# Forskolin versus ethanol vehicle in human KGN granulosa tumor cells

KGN cells come from a human ovarian granulosa cell tumor and serve as a model for follicular granulosa cells. Forskolin directly activates adenylyl cyclase, which raises cAMP and activates protein kinase A. It mimics the signalling that gonadotropins such as FSH trigger in granulosa cells. Cells received 50 µM forskolin or the ethanol solvent for 24 h before whole-cell proteomics.

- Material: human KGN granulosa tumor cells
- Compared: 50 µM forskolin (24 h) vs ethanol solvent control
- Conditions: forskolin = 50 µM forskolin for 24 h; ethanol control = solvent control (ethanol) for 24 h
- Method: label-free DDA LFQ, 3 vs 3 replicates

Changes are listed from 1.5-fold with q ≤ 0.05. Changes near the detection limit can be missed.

Of 3941 proteins tested, 105 were higher and 60 lower in “forskolin” than in “ethanol control”.

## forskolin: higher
- ROBO1, Roundabout homolog 1; 8.5-fold, 3/3 agree
- CD55, Complement decay-accelerating factor; 6.4-fold, 3/3 agree
- AADAC, Arylacetamide deacetylase; 4.9-fold, 3/3 agree
- SLC20A1, Sodium-dependent phosphate transporter 1; 4.1-fold, 3/3 agree
- ANTXR1, Anthrax toxin receptor 1; 4-fold, 3/3 agree
- LDLR, Low-density lipoprotein receptor; 3.1-fold, 3/3 agree
- FADS1, Acyl-CoA (8-3)-desaturase; 3-fold, 3/3 agree
- UPP1, Uridine phosphorylase 1; 2.9-fold, 3/3 agree
- CD200, OX-2 membrane glycoprotein; 2.6-fold, 3/3 agree
- PTPRJ, Receptor-type tyrosine-protein phosphatase eta; 2.6-fold, 3/3 agree
- TIMP1, Metalloproteinase inhibitor 1; 2.4-fold, 3/3 agree
- KSR1, Kinase suppressor of Ras 1; 2.4-fold, 3/3 agree
- ITPRIP, Inositol 1,4,5-trisphosphate receptor-interacting protein; 2.4-fold, 3/3 agree
- CDH11, Cadherin-11; 2.3-fold, 3/3 agree
- SORD, Sorbitol dehydrogenase; 2.3-fold, 3/3 agree
- HMGCS1, Hydroxymethylglutaryl-CoA synthase, cytoplasmic; 2.2-fold, 3/3 agree
- IL6ST, Interleukin-6 receptor subunit beta; 2.2-fold, 3/3 agree
- EDEM3, ER degradation-enhancing alpha-mannosidase-like protein 3; 2.1-fold, 3/3 agree
- PTGFRN, Prostaglandin F2 receptor negative regulator; 2.1-fold, 3/3 agree
- FNDC3B, Fibronectin type III domain-containing protein 3B; 2.1-fold, 3/3 agree
- PLXDC2, Plexin domain-containing protein 2; 2-fold, 3/3 agree
- IDI1, Isopentenyl-diphosphate Delta-isomerase 1; 2-fold, 3/3 agree
- TBC1D8B, TBC1 domain family member 8B; 2-fold, 3/3 agree
- VASN, Vasorin; 1.9-fold, 3/3 agree
- PID1, PTB-containing, cubilin and LRP1-interacting protein; 1.9-fold, 3/3 agree
- PLOD2, Procollagen-lysine,2-oxoglutarate 5-dioxygenase 2; 1.9-fold, 3/3 agree
- SERPINE2, Glia-derived nexin; 1.9-fold, 3/3 agree
- TMEM59, Transmembrane protein 59; 1.9-fold, 3/3 agree
- GALNT1, Polypeptide N-acetylgalactosaminyltransferase 1; 1.9-fold, 3/3 agree
- CDKN1B, Cyclin-dependent kinase inhibitor 1B; 1.9-fold, 3/3 agree
- PALS2, Protein PALS2; 1.9-fold, 3/3 agree
- FDFT1, Squalene synthase; 1.9-fold, 3/3 agree
- CCPG1, Cell cycle progression protein 1; 1.9-fold, 3/3 agree
- CYP51A1, Lanosterol 14-alpha demethylase; 1.8-fold, 3/3 agree
- GJA1, Gap junction alpha-1 protein; 1.8-fold, 3/3 agree
- SCAMP2, Secretory carrier-associated membrane protein 2; 1.8-fold, 3/3 agree
- ZDHHC20, Palmitoyltransferase ZDHHC20; 1.8-fold, 3/3 agree
- ABCF3, ATP-binding cassette sub-family F member 3; 1.8-fold, 3/3 agree
- CARD16, Caspase recruitment domain-containing protein 16; 1.8-fold, 2/2 agree
- SCD, Stearoyl-CoA desaturase; 1.8-fold, 3/3 agree
- GOLM2, Protein GOLM2; 1.8-fold, 3/3 agree
- CD59, CD59 glycoprotein; 1.8-fold, 3/3 agree
- OS9, Protein OS-9; 1.8-fold, 3/3 agree
- TGM2, Protein-glutamine gamma-glutamyltransferase 2; 1.7-fold, 3/3 agree
- PGM2L1, Glucose 1,6-bisphosphate synthase; 1.7-fold, 3/3 agree
- LIMCH1, LIM and calponin homology domains-containing protein 1; 1.7-fold, 3/3 agree
- SQLE, Squalene monooxygenase; 1.7-fold, 3/3 agree
- SLC44A1, Choline transporter-like protein 1; 1.7-fold, 3/3 agree
- NAMPT, Nicotinamide phosphoribosyltransferase; 1.7-fold, 3/3 agree
- PRUNE2, Protein prune homolog 2; 1.7-fold, 3/3 agree
- GPC6, Glypican-6; 1.7-fold, 3/3 agree
- ACSL4, Long-chain-fatty-acid--CoA ligase 4; 1.7-fold, 3/3 agree
- ARRB1, Beta-arrestin-1; 1.7-fold, 3/3 agree
- AFAP1, Actin filament-associated protein 1; 1.7-fold, 3/3 agree
- AMFR, E3 ubiquitin-protein ligase AMFR; 1.7-fold, 3/3 agree
- CPD, Carboxypeptidase D; 1.7-fold, 3/3 agree
- COMMD8, COMM domain-containing protein 8; 1.7-fold, 3/3 agree
- ATP5F1EP2/ATP5F1E, ATP synthase subunit epsilon-like protein, mitochondrial; 1.7-fold, 2/2 agree
- CYBRD1, Plasma membrane ascorbate-dependent reductase CYBRD1; 1.7-fold, 3/3 agree
- MCAM, Cell surface glycoprotein MUC18; 1.7-fold, 3/3 agree
- FADS2, Acyl-CoA 6-desaturase; 1.7-fold, 3/3 agree
- P3H4, Endoplasmic reticulum protein SC65; 1.7-fold, 3/3 agree
- SLC30A1, Proton-coupled zinc antiporter SLC30A1; 1.7-fold, 3/3 agree
- SPOCK1, Testican-1; 1.7-fold, 3/3 agree
- GALNT2, Polypeptide N-acetylgalactosaminyltransferase 2; 1.7-fold, 3/3 agree
- ATP1B1, Sodium/potassium-transporting ATPase subunit beta-1; 1.7-fold, 3/3 agree
- DHCR24, Delta(24)-sterol reductase; 1.6-fold, 3/3 agree
- GATA4, Transcription factor GATA-4; 1.6-fold, 3/3 agree
- PTPN14, Tyrosine-protein phosphatase non-receptor type 14; 1.6-fold, 3/3 agree
- PC, Pyruvate carboxylase, mitochondrial; 1.6-fold, 3/3 agree
- NCEH1, Neutral cholesterol ester hydrolase 1; 1.6-fold, 3/3 agree
- CHMP1B, Charged multivesicular body protein 1b; 1.6-fold, 3/3 agree
- ATP6AP1, V-type proton ATPase subunit S1; 1.6-fold, 3/3 agree
- MME, Neprilysin; 1.6-fold, 3/3 agree
- MAPRE3, Microtubule-associated protein RP/EB family member 3; 1.6-fold, 3/3 agree
- ALG1, Chitobiosyldiphosphodolichol beta-mannosyltransferase; 1.6-fold, 3/3 agree
- PGRMC2, Membrane-associated progesterone receptor component 2; 1.6-fold, 3/3 agree
- FASN, Fatty acid synthase; 1.6-fold, 3/3 agree
- VCAN, Versican core protein; 1.6-fold, 3/3 agree
- AKR1C1/AKR1C2, Aldo-keto reductase family 1 member C1; 1.6-fold, 3/3 agree
- IDH1, Isocitrate dehydrogenase [NADP] cytoplasmic; 1.6-fold, 3/3 agree
- AKR1B10, Aldo-keto reductase family 1 member B10; 1.6-fold, 3/3 agree
- DMD, Dystrophin; 1.6-fold, 3/3 agree
- HSPA13, Heat shock 70 kDa protein 13; 1.5-fold, 3/3 agree
- NOL3, Nucleolar protein 3; 1.5-fold, 3/3 agree
- ADD3, Gamma-adducin; 1.5-fold, 3/3 agree
- ACAP2, Arf-GAP with coiled-coil, ANK repeat and PH domain-containing protein 2; 1.5-fold, 3/3 agree
- UQCRQ, Cytochrome b-c1 complex subunit 8; 1.5-fold, 3/3 agree
- MIA3, Transport and Golgi organization protein 1 homolog; 1.5-fold, 3/3 agree
- TMEM245, Transmembrane protein 245; 1.5-fold, 3/3 agree
- NBEA, Neurobeachin; 1.5-fold, 3/3 agree
- GOLIM4, Golgi integral membrane protein 4; 1.5-fold, 3/3 agree
- PBXIP1, Pre-B-cell leukemia transcription factor-interacting protein 1; 1.5-fold, 3/3 agree
- LAMB2, Laminin subunit beta-2; 1.5-fold, 3/3 agree
- GCLC, Glutamate--cysteine ligase catalytic subunit; 1.5-fold, 3/3 agree
- HSD17B7, 3-keto-steroid reductase/17-beta-hydroxysteroid dehydrogenase 7; 1.5-fold, 3/3 agree
- FDPS, Farnesyl pyrophosphate synthase; 1.5-fold, 3/3 agree
- MAGT1, Dolichyl-diphosphooligosaccharide--protein glycosyltransferase subunit MAGT1; 1.5-fold, 3/3 agree
- ADD1, Alpha-adducin; 1.5-fold, 3/3 agree
- SEL1L, Protein sel-1 homolog 1; 1.5-fold, 3/3 agree

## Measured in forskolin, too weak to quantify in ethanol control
- FAT1, Protocadherin Fat 1; 3/3 replicates
- CYP11A1, Cholesterol side-chain cleavage enzyme, mitochondrial; 3/3 replicates
- LRCH1, Leucine-rich repeat and calponin homology domain-containing protein 1; 3/3 replicates
- MRPL16, Large ribosomal subunit protein uL16m; 3/3 replicates
- DPY30, Protein dpy-30 homolog; 3/3 replicates

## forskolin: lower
- THBS1, Thrombospondin-1; 4.2-fold, 3/3 agree
- CCN2, CCN family member 2; 3.3-fold, 3/3 agree
- OCC1, Overexpressed in colon carcinoma 1 protein; 2.8-fold, 3/3 agree
- SEMA5A, Semaphorin-5A; 2.7-fold, 2/2 agree
- MTCL1, Microtubule cross-linking factor 1; 2.7-fold, 3/3 agree
- MKI67, Proliferation marker protein Ki-67; 2.5-fold, 2/2 agree
- CDC42EP3, Cdc42 effector protein 3; 2.3-fold, 3/3 agree
- TOP2A, DNA topoisomerase 2-alpha; 2.3-fold, 3/3 agree
- CEMIP, Cell migration-inducing and hyaluronan-binding protein; 2.3-fold, 3/3 agree
- DHFR, Dihydrofolate reductase; 2.2-fold, 3/3 agree
- PLCD3, 1-phosphatidylinositol 4,5-bisphosphate phosphodiesterase delta-3; 2-fold, 3/3 agree
- ASNS, Asparagine synthetase [glutamine-hydrolyzing]; 2-fold, 3/3 agree
- RBPMS, RNA-binding protein with multiple splicing; 2-fold, 3/3 agree
- MCM2, DNA replication licensing factor MCM2; 1.9-fold, 3/3 agree
- PTMS, Parathymosin; 1.9-fold, 3/3 agree
- TPM1, Tropomyosin 1 (Alpha), isoform CRA_f; 1.9-fold, 3/3 agree
- PRKACB, cAMP-dependent protein kinase catalytic subunit beta; 1.9-fold, 2/2 agree
- RRM1, Ribonucleoside-diphosphate reductase large subunit; 1.9-fold, 3/3 agree
- MCM3, DNA replication licensing factor MCM3; 1.9-fold, 3/3 agree
- AHNAK2, Protein AHNAK2; 1.9-fold, 3/3 agree
- FADS3, Fatty acid desaturase 3; 1.9-fold, 3/3 agree
- NEXN, Nexilin; 1.9-fold, 3/3 agree
- MAGED2, Melanoma-associated antigen D2; 1.8-fold, 3/3 agree
- MCM7, DNA replication licensing factor MCM7; 1.8-fold, 3/3 agree
- STEAP3, Metalloreductase STEAP3; 1.8-fold, 3/3 agree
- FN1, Fibronectin; 1.8-fold, 3/3 agree
- DNMT1, DNA (cytosine-5)-methyltransferase 1; 1.8-fold, 3/3 agree
- FBLIM1, Filamin-binding LIM protein 1; 1.8-fold, 3/3 agree
- MCM6, DNA replication licensing factor MCM6; 1.8-fold, 3/3 agree
- CLDN11, Claudin-11; 1.8-fold, 3/3 agree
- DSG2, Desmoglein-2; 1.8-fold, 3/3 agree
- MCM4, DNA replication licensing factor MCM4; 1.8-fold, 3/3 agree
- PRKAR1A, cAMP-dependent protein kinase type I-alpha regulatory subunit; 1.8-fold, 3/3 agree
- PALLD, Palladin; 1.7-fold, 3/3 agree
- PRKACA, cAMP-dependent protein kinase catalytic subunit alpha; 1.7-fold, 3/3 agree
- RASA3, Ras GTPase-activating protein 3; 1.7-fold, 2/2 agree
- CRYBG1, Beta/gamma crystallin domain-containing protein 1; 1.7-fold, 3/3 agree
- MCM5, DNA replication licensing factor MCM5; 1.7-fold, 3/3 agree
- MARCKS, Myristoylated alanine-rich C-kinase substrate; 1.6-fold, 3/3 agree
- UBR7, Putative E3 ubiquitin-protein ligase UBR7; 1.6-fold, 3/3 agree
- YAP1, Transcriptional coactivator YAP1; 1.6-fold, 3/3 agree
- TGFB1I1, Transforming growth factor beta-1-induced transcript 1 protein; 1.6-fold, 3/3 agree
- RAD21, Double-strand-break repair protein rad21 homolog; 1.6-fold, 3/3 agree
- IMP4, U3 small nucleolar ribonucleoprotein protein IMP4; 1.6-fold, 2/2 agree
- COL1A1, Collagen alpha-1(I) chain; 1.6-fold, 3/3 agree
- PCNA, Proliferating cell nuclear antigen; 1.6-fold, 3/3 agree
- FMNL3, Formin-like protein 3; 1.6-fold, 3/3 agree
- GLIPR2, Golgi-associated plant pathogenesis-related protein 1; 1.6-fold, 3/3 agree
- SYNC, Syncoilin; 1.6-fold, 3/3 agree
- DIMT1, Dimethyladenosine transferase; 1.6-fold, 3/3 agree
- LOX, Protein-lysine 6-oxidase; 1.6-fold, 3/3 agree
- TNS3, Tensin-3; 1.5-fold, 3/3 agree
- NXN, Nucleoredoxin; 1.5-fold, 3/3 agree
- CDH2, Cadherin-2; 1.5-fold, 3/3 agree
- TRAM2, Translocating chain-associated membrane protein 2; 1.5-fold, 3/3 agree
- ZYX, Zyxin; 1.5-fold, 3/3 agree
- PPP1R13L, RelA-associated inhibitor; 1.5-fold, 3/3 agree
- PLS3, Plastin-3; 1.5-fold, 3/3 agree
- MYO1E, Unconventional myosin-Ie; 1.5-fold, 3/3 agree
- CALD1, Caldesmon; 1.5-fold, 3/3 agree

The cholesterol side-chain cleavage enzyme CYP11A1, the first enzyme of steroid synthesis, was detected only with forskolin. Cholesterol supply proteins also rose: LDLR about 3-fold, with HMGCS1 and IDI1 about 2-fold. Proliferation and DNA replication proteins fell, including Ki-67, topoisomerase 2-alpha and several MCM helicase subunits, consistent with cAMP slowing the cell cycle in these cells. KGN is a single tumor-derived line, so responses may differ from those of primary granulosa cells.